## A0A2I2U5G8 (Fibronectin type-III domain-containing protein) in Felis catus

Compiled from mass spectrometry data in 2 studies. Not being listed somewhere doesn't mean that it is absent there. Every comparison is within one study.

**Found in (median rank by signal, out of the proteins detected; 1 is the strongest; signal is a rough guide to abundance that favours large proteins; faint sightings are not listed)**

• connective tissue [rank 120 of 1800 (1 study)]
• blood serum [rank 800 of 1600 (1 study)]
• skeletal muscle [rank 1200 of 2100 (1 study)]